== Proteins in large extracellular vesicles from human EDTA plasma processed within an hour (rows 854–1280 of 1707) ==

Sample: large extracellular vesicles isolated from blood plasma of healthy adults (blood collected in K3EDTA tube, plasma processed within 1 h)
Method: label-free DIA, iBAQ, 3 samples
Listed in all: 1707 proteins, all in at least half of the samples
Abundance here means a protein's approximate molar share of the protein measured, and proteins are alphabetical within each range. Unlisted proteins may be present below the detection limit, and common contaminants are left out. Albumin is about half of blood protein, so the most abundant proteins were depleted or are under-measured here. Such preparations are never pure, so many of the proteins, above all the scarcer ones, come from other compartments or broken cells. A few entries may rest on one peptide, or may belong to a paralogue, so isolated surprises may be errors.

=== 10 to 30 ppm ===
Gene	Name	Usual location
ACADM	Medium-chain specific acyl-CoA dehydrogenase, mitochondrial	mitochondrion
ADRM1	Proteasomal ubiquitin receptor ADRM1	cytoplasm and nucleus
AKR1B1	Aldo-keto reductase family 1 member B1	cytoplasm
ALDH16A1	Aldehyde dehydrogenase family 16 member A1	
AP2B1	AP-2 complex subunit beta	cell membrane and membrane
AP2S1	AP-2 complex subunit sigma	cell membrane and membrane
ARHGAP1	Rho GTPase-activating protein 1	cytoplasm
ARHGAP45	Rho GTPase-activating protein 45	cytoplasm and cell projection
ATP1B3	Sodium/potassium-transporting ATPase subunit beta-3	apical cell membrane and basolateral cell membrane
ATP5MG	ATP synthase F(0) complex subunit g, mitochondrial	mitochondrion
ATP5PD	ATP synthase peripheral stalk subunit d, mitochondrial	mitochondrion
ATRN	Attractin	cell membrane and secreted
BLMH	Bleomycin hydrolase	cytoplasm and cytoplasmic granule
BNIP1	Vesicle transport protein SEC20	endoplasmic reticulum and mitochondrion
BST1	ADP-ribosyl cyclase/cyclic ADP-ribose hydrolase 2	cell membrane
C8A	Complement component C8 alpha chain	secreted and target cell membrane
CAND1	Cullin-associated NEDD8-dissociated protein 1	cytoplasm and nucleus
CD46	Membrane cofactor protein	cytoplasmic vesicle and secretory vesicle
CD48	CD48 antigen	cell membrane and membrane raft
CD82	CD82 antigen	cell membrane and cytoplasmic vesicle
CDS2	Phosphatidate cytidylyltransferase 2	endoplasmic reticulum
CFHR4	Complement factor H-related protein 4	secreted
CHMP3	Charged multivesicular body protein 3	cytoplasm and cytosol
CLIC4	Chloride intracellular channel protein 4	cytoplasm and cytoskeleton
COBL	Protein cordon-bleu	cell membrane and cytoplasm
COPS7A	COP9 signalosome complex subunit 7a	cytoplasm and nucleus
CPN1	Carboxypeptidase N catalytic chain	secreted and extracellular space
CPNE3	Copine-3	nucleus and cytoplasm
DAB2	Disabled homolog 2	cytoplasm and cytoplasmic vesicle
DCTN3	Dynactin subunit 3	cytoplasm and cytoskeleton
DCXR	L-xylulose reductase	membrane
DHRS7	Dehydrogenase/reductase SDR family member 7	endoplasmic reticulum
DNAJB2	DnaJ homolog subfamily B member 2	cytoplasm and nucleus
DUSP3	Dual specificity protein phosphatase 3	nucleus and cytoplasm
ECE1	Endothelin-converting enzyme 1	cell membrane
EFHD2	EF-hand domain-containing protein D2	membrane raft
EIF4B	Eukaryotic translation initiation factor 4B	
EMD	Emerin	nucleus
EMG1	Ribosomal RNA small subunit methyltransferase NEP1	nucleus and nucleolus
EMILIN1	EMILIN-1	secreted and extracellular space
ENO2	Gamma-enolase	cytoplasm and cell membrane
EPDR1	Mammalian ependymin-related protein 1	lysosome and secreted
ERGIC1	Endoplasmic reticulum-Golgi intermediate compartment protein 1	endoplasmic reticulum and Golgi
ESD	S-formylglutathione hydrolase	cytoplasm and cytoplasmic vesicle
FH	Fumarate hydratase, mitochondrial	mitochondrion and cytoplasm
GAPVD1	GTPase-activating protein and VPS9 domain-containing protein 1	membrane and endosome
GLO1	Lactoylglutathione lyase	
GLRX3	Glutaredoxin-3	cytoplasm and cytosol
GMPR	GMP reductase 1	
GOLGA7	Golgin subfamily A member 7	Golgi
GOT1	Aspartate aminotransferase, cytoplasmic	cytoplasm
GRAP2	GRB2-related adapter protein 2	nucleus and cytoplasm
HADHB	Trifunctional enzyme subunit beta, mitochondrial	mitochondrion and endoplasmic reticulum
HARS1	Histidine--tRNA ligase, cytoplasmic	cytoplasm
HBG1	Hemoglobin subunit gamma-1	
HGFAC	Hepatocyte growth factor activator serine protease	secreted
HLA-DRB1	HLA class II histocompatibility antigen, DRB1 beta chain	cell membrane and endoplasmic reticulum
HSPA4	Heat shock 70 kDa protein 4	cytoplasm
IGFALS	Insulin-like growth factor-binding protein complex acid labile subunit	secreted and extracellular space
IGHV1-46	Immunoglobulin heavy variable 1-46	secreted and cell membrane
IGLC7	Immunoglobulin lambda constant 7	secreted and cell membrane
IMPA1	Inositol monophosphatase 1	cytoplasm
IST1	IST1 homolog	cytoplasmic vesicle and cytoplasm
ITGA5	Integrin alpha-5	cell membrane and cell junction
KGD4	Alpha-ketoglutarate dehydrogenase component 4	mitochondrion
LGALS1	Galectin-1	secreted and extracellular space
LRG1	Leucine-rich alpha-2-glycoprotein	secreted
LST1	Leukocyte-specific transcript 1 protein	membrane and Golgi
MAGT1	Dolichyl-diphosphooligosaccharide--protein glycosyltransferase subunit MAGT1	cell membrane and endoplasmic reticulum
MAOB	Amine oxidase [flavin-containing] B	mitochondrion
MFGE8	Lactadherin	membrane and secreted
MFSD1	Lysosomal dipeptide transporter MFSD1	lysosome
MTHFD1	C-1-tetrahydrofolate synthase, cytoplasmic	cytoplasm
MTMR9	Myotubularin-related protein 9	cytoplasm and cell projection
MYDGF	Myeloid-derived growth factor	secreted and endoplasmic reticulum
MYLK	Myosin light chain kinase, smooth muscle	cytoplasm and cell projection
NAPRT	Nicotinate phosphoribosyltransferase	cytoplasm and cytosol
NENF	Neudesin	secreted and extracellular space
NIPSNAP2	Protein NipSnap homolog 2	mitochondrion
NNT	NAD(P) transhydrogenase, mitochondrial	mitochondrion
OSBPL3	Oxysterol-binding protein-related protein 3	endoplasmic reticulum and cytoplasm
PCBP1	Poly(rC)-binding protein 1	nucleus and cytoplasm
PCBP2	Poly(rC)-binding protein 2	nucleus and cytoplasm
PEPD	Xaa-Pro dipeptidase	
PGLYRP2	N-acetylmuramoyl-L-alanine amidase	secreted and membrane
PGM1	Phosphoglucomutase-1	cytoplasm
PGM2	Phosphopentomutase	cytoplasm and cytosol
PLEC	Plectin	cytoplasm and cytoskeleton
PLSCR3	Phospholipid scramblase 3	mitochondrion and nucleus
PLSCR4	Phospholipid scramblase 4	cell membrane and nucleus
PLXDC2	Plexin domain-containing protein 2	membrane
PLXND1	Plexin-D1	cell membrane and cell projection
PPM1A	Protein phosphatase 1A	nucleus and cytoplasm
PPP1R12A	Protein phosphatase 1 regulatory subunit 12A	cytoplasm and cytoskeleton
PPP1R7	Protein phosphatase 1 regulatory subunit 7	nucleus
PPP2CA	Serine/threonine-protein phosphatase 2A catalytic subunit alpha isoform	cytoplasm and nucleus
PRKCB	Protein kinase C beta type	cytoplasm and nucleus
PRPS1	Ribose-phosphate pyrophosphokinase 1	
PSMB7	Proteasome subunit beta type-7	cytoplasm and nucleus
PSMB8	Proteasome subunit beta type-8	cytoplasm and nucleus
PSMD3	26S proteasome non-ATPase regulatory subunit 3	
PSME2	Proteasome activator complex subunit 2	
PTMA	Prothymosin alpha	nucleus
PTPRA	Receptor-type tyrosine-protein phosphatase alpha	cell membrane and cell junction
PYGB	Glycogen phosphorylase, brain form	
QDPR	Dihydropteridine reductase	
RAB13	Ras-related protein Rab-13	cell membrane and cytoplasmic vesicle membrane
RAB35	Ras-related protein Rab-35	cell membrane and membrane
RAB8B	Ras-related protein Rab-8B	cell membrane and cytoplasmic vesicle
RAD23A	UV excision repair protein RAD23 homolog A	nucleus
RANGAP1	Ran GTPase-activating protein 1	cytoplasm and nucleus
RASGRP2	RAS guanyl-releasing protein 2	cytoplasm and cytosol
RNASE4	Ribonuclease 4	secreted
RNF123	E3 ubiquitin-protein ligase RNF123	cytoplasm
ROCK1	Rho-associated protein kinase 1	cytoplasm and cytoskeleton
RPIA	Ribose-5-phosphate isomerase	
RPL22	Large ribosomal subunit protein eL22	cytoplasm
RPN2	Dolichyl-diphosphooligosaccharide--protein glycosyltransferase subunit 2	endoplasmic reticulum
RPS28	Small ribosomal subunit protein eS28	cytoplasm and cytosol
RUNX2	Runt-related transcription factor 2	nucleus and cytoplasm
SARS1	Serine--tRNA ligase, cytoplasmic	cytoplasm and nucleus
SEPTIN6	Septin-6	cytoplasm and cytoskeleton
SH3GLB2	Endophilin-B2	cytoplasm
SHMT2	Serine hydroxymethyltransferase, mitochondrial	mitochondrion and cytoplasm
SLC16A3	Monocarboxylate transporter 4	cell membrane and basolateral cell membrane
SLC25A6	ADP/ATP translocase 3	mitochondrion and membrane
SPCS2	Signal peptidase complex subunit 2	endoplasmic reticulum
STAMBP	STAM-binding protein	nucleus and membrane
STARD3NL	STARD3 N-terminal-like protein	late endosome membrane
TAOK1	Serine/threonine-protein kinase TAO1	cytoplasm
TFRC	Transferrin receptor protein 1	cell membrane and melanosome
TKT	Transketolase	
TM9SF2	Transmembrane 9 superfamily member 2	endosome membrane and Golgi
TMEM63B	Mechanosensitive cation channel TMEM63B	cell membrane and endoplasmic reticulum
TRIM58	E3 ubiquitin-protein ligase TRIM58	
TSN	Translin	cytoplasm and nucleus
TSPAN14	Tetraspanin-14	cell membrane
TSPAN32	Tetraspanin-32	membrane
TWF2	Twinfilin-2	cytoplasm and cytoskeleton
TXNRD1	Thioredoxin reductase 1, cytoplasmic	cytoplasm and nucleus
UBASH3B	Ubiquitin-associated and SH3 domain-containing protein B	cytoplasm and nucleus
UBE2N	Ubiquitin-conjugating enzyme E2 N	nucleus and cytoplasm
UBE2O	(E3-independent) E2 ubiquitin-conjugating enzyme	cytoplasm and nucleus
UBE2V1	Ubiquitin-conjugating enzyme E2 variant 1	nucleus
USP14	Ubiquitin carboxyl-terminal hydrolase 14	cytoplasm and cell membrane
USP15	Ubiquitin carboxyl-terminal hydrolase 15	cytoplasm and nucleus
USP5	Ubiquitin carboxyl-terminal hydrolase 5	cytoplasm and stress granule
VSIR	V-type immunoglobulin domain-containing suppressor of T-cell activation	cell membrane
VTI1B	Vesicle transport through interaction with t-SNAREs homolog 1B	early endosome membrane and late endosome membrane
YOD1	Ubiquitin thioesterase OTU1	cytoplasm
ZMPSTE24	CAAX prenyl protease 1 homolog	endoplasmic reticulum and nucleus

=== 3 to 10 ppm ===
Gene	Description	Usual location
ABCC4	ATP-binding cassette sub-family C member 4	basolateral cell membrane and apical cell membrane
ACADVL	Very long-chain specific acyl-CoA dehydrogenase, mitochondrial	mitochondrion
ACO2	Aconitate hydratase, mitochondrial	mitochondrion
ACOT13	Acyl-coenzyme A thioesterase 13	cytoplasm and cytosol
ACTR1A	Alpha-centractin	cytoplasm and cytoskeleton
ADD3	Gamma-adducin	cytoplasm and cytoskeleton
ADRA2A	Alpha-2A adrenergic receptor	cell membrane
ALCAM	CD166 antigen	cell membrane and cell projection
ALDH9A1	4-trimethylaminobutyraldehyde dehydrogenase	cytoplasm and cytosol
AMPD2	AMP deaminase 2	
AP1B1	AP-1 complex subunit beta-1	Golgi and cytoplasmic vesicle
AP2A1	AP-2 complex subunit alpha-1	cell membrane and membrane
APPL2	DCC-interacting protein 13-beta	early endosome membrane and nucleus
ARB2A	Cotranscriptional regulator ARB2A	nucleus and cytoplasm
ARCN1	Coatomer subunit delta	cytoplasm and Golgi
ARF4	ADP-ribosylation factor 4	Golgi and membrane
ARHGAP6	Rho GTPase-activating protein 6	cytoplasm
ARL8A	ADP-ribosylation factor-like protein 8A	late endosome membrane and lysosome
ART4	Ecto-ADP-ribosyltransferase 4	cell membrane
ATP5MF	ATP synthase F(0) complex subunit f, mitochondrial	mitochondrion
ATP6V0D1	V-type proton ATPase subunit d 1	membrane and lysosome
ATP6V1A	V-type proton ATPase catalytic subunit A	cytoplasm and cytosol
ATP6V1G1	V-type proton ATPase subunit G 1	apical cell membrane
ATP8A1	Phospholipid-transporting ATPase IA	cytoplasmic vesicle and secretory vesicle
BNC2	Zinc finger protein basonuclin-2	nucleus
BTK	Tyrosine-protein kinase BTK	cytoplasm and cell membrane
C1orf198	Uncharacterized protein C1orf198	cytoplasm
C1QBP	Complement component 1 Q subcomponent-binding protein, mitochondrial	mitochondrion and nucleus
C2	Complement C2	secreted and cell surface
C8B	Complement component C8 beta chain	secreted and target cell membrane
CACYBP	Calcyclin-binding protein	nucleus and cytoplasm
CAPN5	Calpain-5	
CARD9	Caspase recruitment domain-containing protein 9	cytoplasm
CASS4	Cas scaffolding protein family member 4	cytoplasm and cytoskeleton
CCDC150	Coiled-coil domain-containing protein 150	
CCN2	CCN family member 2	secreted and extracellular space
CCT6B	T-complex protein 1 subunit zeta-2	cytoplasm
CD37	Leukocyte antigen CD37	cell membrane
CD38	ADP-ribosyl cyclase/cyclic ADP-ribose hydrolase 1	cell surface and membrane
CD3E	T-cell surface glycoprotein CD3 epsilon chain	cell membrane
CD99	CD99 antigen	membrane
CDIPT	CDP-diacylglycerol--inositol 3-phosphatidyltransferase	endoplasmic reticulum and cell membrane
CHMP1B	Charged multivesicular body protein 1b	cytoplasm and cytosol
CHMP4A	Charged multivesicular body protein 4a	cytoplasmic vesicle membrane and late endosome membrane
CIRBP	Cold-inducible RNA-binding protein	nucleus and nucleoplasm
CLINT1	Clathrin interactor 1	cytoplasm and perinuclear region
CLIP2	CAP-Gly domain-containing linker protein 2	cytoplasm and cytoskeleton
CMTM5	CKLF-like MARVEL transmembrane domain-containing protein 5	membrane
COPA	Coatomer subunit alpha	cytoplasm and Golgi
COPS4	COP9 signalosome complex subunit 4	cytoplasm and nucleus
COPS5	COP9 signalosome complex subunit 5	cytoplasm and cytosol
CPB2	Carboxypeptidase B2	secreted
CPNE1	Copine-1	nucleus and cytoplasm
CRIP2	Cysteine-rich protein 2	
CRLF3	Cytokine receptor-like factor 3	cytoplasm
CST3	Cystatin-C	secreted
CTSG	Cathepsin G	cell membrane and cytoplasmic granule
CUL1	Cullin-1	
CYB5R1	NADH-cytochrome b5 reductase 1	membrane
CYRIB	CYFIP-related Rac1 interactor B	membrane and mitochondrion
CYTH2	Cytohesin-2	cell membrane and cytoplasm
DARS1	Aspartate--tRNA ligase, cytoplasmic	cytoplasm and cytosol
DERA	Deoxyribose-phosphate aldolase	cytoplasm and cytoplasmic granule
DNAJA2	DnaJ homolog subfamily A member 2	membrane
DNAJB6	DnaJ homolog subfamily B member 6	cytoplasm and perinuclear region
DOK3	Docking protein 3	cytoplasm and cell membrane
DPP3	Dipeptidyl peptidase 3	cytoplasm and cytosol
DPP7	Dipeptidyl peptidase 2	lysosome and cytoplasmic vesicle
EIF2S1	Eukaryotic translation initiation factor 2 subunit 1	cytoplasm and stress granule
EIF2S2	Eukaryotic translation initiation factor 2 subunit 2	cytoplasm and cytosol
EIF3A	Eukaryotic translation initiation factor 3 subunit A	cytoplasm
EIF5	Eukaryotic translation initiation factor 5	cytoplasm
ELOVL7	Very long chain fatty acid elongase 7	endoplasmic reticulum
EPHA8	Ephrin type-A receptor 8	cell membrane and cell projection
EPS15L1	Epidermal growth factor receptor substrate 15-like 1	cell membrane and nucleus
ESYT2	Extended synaptotagmin-2	cell membrane and endoplasmic reticulum
ETF1	Eukaryotic peptide chain release factor subunit 1	cytoplasm
F10	Coagulation factor X	secreted
F13B	Coagulation factor XIII B chain	secreted
F2RL3	Proteinase-activated receptor 4	cell membrane
F9	Coagulation factor IX	secreted
FAH	Fumarylacetoacetase	
FAM162A	Protein FAM162A	mitochondrion
FASN	Fatty acid synthase	cytoplasm and melanosome
FGF17	Fibroblast growth factor 17	secreted
FHOD1	FH1/FH2 domain-containing protein 1	cytoplasm and cytoskeleton
FIS1	Mitochondrial fission 1 protein	mitochondrion and peroxisome
FKBP2	Peptidyl-prolyl cis-trans isomerase FKBP2	endoplasmic reticulum
FN3K	Fructosamine-3-kinase	
FTL	Ferritin light chain	cytoplasmic vesicle and autophagosome
FYN	Tyrosine-protein kinase Fyn	cytoplasm and nucleus
GCLC	Glutamate--cysteine ligase catalytic subunit	
GET3	ATPase GET3	cytoplasm and endoplasmic reticulum
GFUS	GDP-L-fucose synthase	
GGCT	Gamma-glutamylcyclotransferase	
GGH	Gamma-glutamyl hydrolase	secreted and extracellular space
GLOD4	Glyoxalase domain-containing protein 4	mitochondrion
GLUD1	Glutamate dehydrogenase 1, mitochondrial	mitochondrion and endoplasmic reticulum
GMPPB	Mannose-1-phosphate guanylyltransferase catalytic subunit beta	cytoplasm
GNG5	Guanine nucleotide-binding protein G(I)/G(S)/G(O) subunit gamma-5	cell membrane
GNS	N-acetylglucosamine-6-sulfatase	lysosome
GPLD1	Phosphatidylinositol-glycan-specific phospholipase D	secreted
GPX4	Phospholipid hydroperoxide glutathione peroxidase GPX4	mitochondrion and cytoplasm
GSTK1	Glutathione S-transferase kappa 1	peroxisome
GTPBP2	GTP-binding protein 2	
HAGH	Hydroxyacylglutathione hydrolase, mitochondrial	mitochondrion and cytoplasm
HCK	Tyrosine-protein kinase HCK	lysosome and membrane
HCLS1	Hematopoietic lineage cell-specific protein	membrane and cytoplasm
HLA-E	HLA class I histocompatibility antigen, alpha chain E	cell membrane and Golgi
HMBS	Porphobilinogen deaminase	cytoplasm and cytosol
HSPA6	Heat shock 70 kDa protein 6	
HYOU1	Hypoxia up-regulated protein 1	endoplasmic reticulum
IGHV2-5	Immunoglobulin heavy variable 2-5	secreted and cell membrane
IGLV10-54	Immunoglobulin lambda variable 10-54	secreted and cell membrane
IGLV6-57	Immunoglobulin lambda variable 6-57	secreted and cell membrane
IL18	Interleukin-18	cytoplasm and cytosol
INPP5A	Inositol polyphosphate-5-phosphatase A	cell membrane and cell projection
IPO7	Importin-7	cytoplasm and nucleus
IQGAP1	Ras GTPase-activating-like protein IQGAP1	cell membrane and nucleus
KCNN4	Intermediate conductance calcium-activated potassium channel protein 4	cell membrane and cell projection
KIF5B	Kinesin-1 heavy chain	cytoplasm and cytoskeleton
KRAS	GTPase KRas	cell membrane and endomembrane system
LANCL1	Glutathione S-transferase LANCL1	cytoplasm and cell membrane
LAP3	Cytosol aminopeptidase	cytoplasm
LBX2	Transcription factor LBX2	nucleus
LCN2	Neutrophil gelatinase-associated lipocalin	secreted and cytoplasmic granule lumen
LHFPL2	LHFPL tetraspan subfamily member 2 protein	membrane
LIN7C	Protein lin-7 homolog C	cell membrane and basolateral cell membrane
LMAN1	Protein ERGIC-53	endoplasmic reticulum and Golgi
LSP1	Lymphocyte-specific protein 1	cell membrane
LTA4H	Leukotriene A-4 hydrolase	cytoplasm
LXN	Latexin	cytoplasm
LZIC	Protein LZIC	
MAGED2	Melanoma-associated antigen D2	
MARCKS	Myristoylated alanine-rich C-kinase substrate	cell membrane and cytoplasm
MARCKSL1	MARCKS-related protein	cytoplasm and cytoskeleton
MASP1	Mannan-binding lectin serine protease 1	secreted
MASP2	Mannan-binding lectin serine protease 2	secreted
MCU	Calcium uniporter protein, mitochondrial	mitochondrion
MINDY1	Ubiquitin carboxyl-terminal hydrolase MINDY-1	
MINK1	Misshapen-like kinase 1	cytoplasm and postsynaptic density
MS4A1	B-lymphocyte antigen CD20	cell membrane
MT-CO2	Cytochrome c oxidase subunit 2	mitochondrion
MTDH	Protein LYRIC	endoplasmic reticulum and nucleus
MYL4	Myosin light chain 4	
MYO18A	Unconventional myosin-XVIIIa	Golgi and cytoplasm
MYO1C	Unconventional myosin-Ic	cytoplasm and nucleus
NAGA	Alpha-N-acetylgalactosaminidase	lysosome
NCEH1	Neutral cholesterol ester hydrolase 1	cell membrane and microsome
NDUFA13	NADH dehydrogenase [ubiquinone] 1 alpha subcomplex subunit 13	mitochondrion and nucleus
NDUFB10	NADH dehydrogenase [ubiquinone] 1 beta subcomplex subunit 10	mitochondrion
NECTIN2	Nectin-2	cell membrane
NLRP13	NACHT, LRR and PYD domains-containing protein 13	
NPEPPS	Puromycin-sensitive aminopeptidase	cytoplasm and cytosol
NSF	Vesicle-fusing ATPase	cytoplasm
OCIAD1	OCIA domain-containing protein 1	endosome
OLA1	Obg-like ATPase 1	cytoplasm and nucleus
OXSR1	Serine/threonine-protein kinase OSR1	cytoplasm
PAFAH1B2	Platelet-activating factor acetylhydrolase IB subunit alpha2	cytoplasm
PAK2	Serine/threonine-protein kinase PAK 2	cytoplasm and nucleus
PAK6	Serine/threonine-protein kinase PAK 6	cytoplasm and nucleus
PCMT1	Protein-L-isoaspartate(D-aspartate) O-methyltransferase	cytoplasm and cytosol
PDHA1	Pyruvate dehydrogenase E1 component subunit alpha, somatic form, mitochondrial	mitochondrion
PDHB	Pyruvate dehydrogenase E1 component subunit beta, mitochondrial	mitochondrion
PDIA5	Protein disulfide-isomerase A5	endoplasmic reticulum
PEAR1	Platelet endothelial aggregation receptor 1	cell membrane and cell projection
PFDN6	Prefoldin subunit 6	
PFKL	ATP-dependent 6-phosphofructokinase, liver type	cytoplasm
PGAM1	Phosphoglycerate mutase 1	
PGLS	6-phosphogluconolactonase	cytoplasm
PGP	Glycerol-3-phosphate phosphatase	
PIGR	Polymeric immunoglobulin receptor	cell membrane and secreted
PITHD1	PITH domain-containing protein 1	cytoplasm
PLCB3	1-phosphatidylinositol 4,5-bisphosphate phosphodiesterase beta-3	cytoplasm and membrane
PLEKHF2	Pleckstrin homology domain-containing family F member 2	early endosome membrane and endoplasmic reticulum
PLGRKT	Plasminogen receptor (KT)	cell membrane
PLXNA4	Plexin-A4	cell membrane
PNPLA8	Calcium-independent phospholipase A2-gamma	endoplasmic reticulum and mitochondrion
PPM1F	Protein phosphatase 1F	
PPP1CB	Serine/threonine-protein phosphatase PP1-beta catalytic subunit	cytoplasm and nucleus
PPP6C	Serine/threonine-protein phosphatase 6 catalytic subunit	mitochondrion and cytoplasm
PRKAR2B	cAMP-dependent protein kinase type II-beta regulatory subunit	cytoplasm and cell membrane
PRPSAP2	Phosphoribosyl pyrophosphate synthase-associated protein 2	
PRRC1	Protein PRRC1	Golgi and cytoplasm
PSMB10	Proteasome subunit beta type-10	cytoplasm and nucleus
PSMB2	Proteasome subunit beta type-2	cytoplasm and nucleus
PSMD1	26S proteasome non-ATPase regulatory subunit 1	
PSMD4	26S proteasome non-ATPase regulatory subunit 4	
PSMD7	26S proteasome non-ATPase regulatory subunit 7	
PTGES3	Prostaglandin E synthase 3	cytoplasm
PTPA	Serine/threonine-protein phosphatase 2A activator	cytoplasm and nucleus
PTPN11	Tyrosine-protein phosphatase non-receptor type 11	cytoplasm and nucleus
PTPN12	Tyrosine-protein phosphatase non-receptor type 12	cytoplasm and cell junction
PTPRB	Receptor-type tyrosine-protein phosphatase beta	membrane
PURA	Transcriptional activator protein Pur-alpha	nucleus
PYCR3	Pyrroline-5-carboxylate reductase 3	cytoplasm
PYM1	Partner of Y14 and mago	cytoplasm and nucleus
QSOX1	Sulfhydryl oxidase 1	Golgi and secreted
RAB37	Ras-related protein Rab-37	cytoplasmic vesicle and cell projection
RAB4B	Ras-related protein Rab-4B	cell membrane and early endosome membrane
RBM8A	RNA-binding protein 8A	nucleus and cytoplasm
RELL1	RELT-like protein 1	cell membrane
RER1	Protein RER1	Golgi
REXO2	Oligoribonuclease, mitochondrial	mitochondrion and cytoplasm
RGS10	Regulator of G-protein signaling 10	cytoplasm and cytosol
RHOF	Rho-related GTP-binding protein RhoF	cell membrane and cytoplasm
RHOG	Rho-related GTP-binding protein RhoG	cell membrane
RILP	Rab-interacting lysosomal protein	late endosome membrane and lysosome
RPL14	Large ribosomal subunit protein eL14	cytoplasm
RPL23A	Large ribosomal subunit protein uL23	cytoplasm and nucleus
RPS12	Small ribosomal subunit protein eS12	cytoplasm and nucleus
RPS13	Small ribosomal subunit protein uS15	cytoplasm and nucleus
RPSA	Small ribosomal subunit protein uS2	cell membrane and cytoplasm
RTN2	Reticulon-2	endoplasmic reticulum and sarcoplasmic reticulum membrane
SCARF1	Scavenger receptor class F member 1	membrane
SCYL2	SCY1-like protein 2	cytoplasmic vesicle and clathrin-coated vesicle
SEC61B	Protein transport protein Sec61 subunit beta	endoplasmic reticulum
SERPINB9	Serpin B9	cytoplasm
SFT2D2	Vesicle transport protein SFT2B	membrane
SIRPA	Tyrosine-protein phosphatase non-receptor type substrate 1	membrane
SKP1	S-phase kinase-associated protein 1	
SLC25A11	Mitochondrial 2-oxoglutarate/malate carrier protein	mitochondrion
SLC25A24	Mitochondrial adenyl nucleotide antiporter SLC25A24	mitochondrion
SLC43A1	Large neutral amino acids transporter small subunit 3	cell membrane and apical cell membrane
SLK	STE20-like serine/threonine-protein kinase	cytoplasm
SLMAP	Sarcolemmal membrane-associated protein	cell membrane and sarcolemma
SND1	Staphylococcal nuclease domain-containing protein 1	cytoplasm and nucleus
SNTB1	Beta-1-syntrophin	cell membrane and sarcolemma
SNX2	Sorting nexin-2	early endosome membrane and cell projection
SNX3	Sorting nexin-3	early endosome and cytoplasmic vesicle
SORD	Sorbitol dehydrogenase	mitochondrion and cell projection
SPTAN1	Spectrin alpha chain, non-erythrocytic 1	cytoplasm and cytoskeleton
SRPRB	Signal recognition particle receptor subunit beta	endoplasmic reticulum
STAT5A	Signal transducer and activator of transcription 5A	cytoplasm and nucleus
STMN1	Stathmin	cytoplasm and cytoskeleton
STOML2	Stomatin-like protein 2, mitochondrial	cell membrane and mitochondrion
STT3A	Dolichyl-diphosphooligosaccharide--protein glycosyltransferase subunit STT3A	endoplasmic reticulum
STT3B	Dolichyl-diphosphooligosaccharide--protein glycosyltransferase subunit STT3B	endoplasmic reticulum
STXBP3	Syntaxin-binding protein 3	cytoplasm and cytosol
SUGT1	Protein SGT1 homolog	cytoplasm and nucleus
TAPBP	Tapasin	endoplasmic reticulum
TC2N	Tandem C2 domains nuclear protein	nucleus
TFAM	Transcription factor A, mitochondrial	mitochondrion
TGFBI	Transforming growth factor-beta-induced protein ig-h3	secreted and extracellular space
TGIF2LX	Homeobox protein TGIF2LX	nucleus
THEM6	Protein THEM6	secreted
TM9SF4	Transmembrane 9 superfamily member 4	membrane and Golgi
TMCO1	Calcium load-activated calcium channel	endoplasmic reticulum and Golgi
TMED4	Transmembrane emp24 domain-containing protein 4	endoplasmic reticulum
TMEM50A	Transmembrane protein 50A	membrane
TOLLIP	Toll-interacting protein	cytoplasm and endosome
TOR4A	Torsin-4A	membrane
TPP2	Tripeptidyl-peptidase 2	cytoplasm and nucleus
TPT1	Translationally-controlled tumor protein	cytoplasm
TRIP10	Cdc42-interacting protein 4	cytoplasm and cytoskeleton
TSG101	Tumor susceptibility gene 101 protein	cytoplasm and early endosome membrane
TSPAN15	Tetraspanin-15	cell membrane and late endosome membrane
TSPAN33	Tetraspanin-33	cell membrane and cell junction
TTN	Titin	cytoplasm and nucleus
TUFM	Elongation factor Tu, mitochondrial	mitochondrion
UGGT1	UDP-glucose:glycoprotein glucosyltransferase 1	endoplasmic reticulum
UNC13D	Protein unc-13 homolog D	cytoplasm and membrane
UQCRB	Cytochrome b-c1 complex subunit 7	mitochondrion
UQCRC1	Cytochrome b-c1 complex subunit 1, mitochondrial	mitochondrion
UQCRQ	Cytochrome b-c1 complex subunit 8	mitochondrion
UROD	Uroporphyrinogen decarboxylase	cytoplasm and cytosol
VAPB	Vesicle-associated membrane protein-associated protein B/C	endoplasmic reticulum
VIM	Vimentin	cytoplasm and cytoskeleton
VNN1	Pantetheinase	cell membrane
VPS4A	Vacuolar protein sorting-associated protein 4A	late endosome membrane and midbody
VTA1	Vacuolar protein sorting-associated protein VTA1 homolog	cytoplasm and endosome membrane
WDR44	WD repeat-containing protein 44	cytoplasm and cytosol
WDR77	Methylosome protein WDR77	nucleus and cytoplasm
WNK1	Serine/threonine-protein kinase WNK1	cytoplasm and nucleus
XK	Endoplasmic reticulum membrane adapter protein XK	endoplasmic reticulum
YARS1	Tyrosine--tRNA ligase, cytoplasmic	cytoplasm and nucleus